== Jon65Aiii – GH01508p in Drosophila melanogaster ==

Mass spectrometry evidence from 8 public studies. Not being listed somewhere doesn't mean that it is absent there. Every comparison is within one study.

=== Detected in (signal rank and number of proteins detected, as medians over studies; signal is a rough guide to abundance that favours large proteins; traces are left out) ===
- midgut | #260 of 1400 (3 studies, 240 to 480)
- whole body | #1900 of 3100 (3 studies, 1200 to 4200)

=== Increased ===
- whole third instar Drosophila melanogaster larvae | POLγ exonuclease-deficient mtDNA mutator vs tamas wild-type control | 2.5x (n=4)

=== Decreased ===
- dissected guts of adult male Drosophila melanogaster | P. entomophila infection (6 h) vs uninfected | 5.4x (n=5)
- dissected guts of adult male Drosophila melanogaster | P. entomophila infection (16 h) vs uninfected | 23x (n=5)
- dissected guts of adult female Drosophila melanogaster | P. entomophila infection (16 h) vs uninfected | 42x (n=5)
- midguts of w1118 Drosophila melanogaster animals | 0 h RPF vs -4 h RPF | 4.2x (n=4)
- midguts of w1118 Drosophila melanogaster animals | +2 h RPF vs 0 h RPF | 2.1x (n=4)